**Limb development membrane protein 1 (Lmbr1) in Rattus norvegicus**

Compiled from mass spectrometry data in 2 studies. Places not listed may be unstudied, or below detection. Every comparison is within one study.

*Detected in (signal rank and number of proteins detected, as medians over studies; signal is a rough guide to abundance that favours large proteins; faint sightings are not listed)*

• INS-1E cells  #6700 of 10000 (1 study)

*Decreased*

• thapsigargin 200 nM (24 h) vs untreated — rat INS-1E insulinoma cells — 1.4x (n=2)

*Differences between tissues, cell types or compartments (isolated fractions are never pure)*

• membrane fraction vs total lysate — Rattus norvegicus INS-1E cells — 1.8x higher (n=3)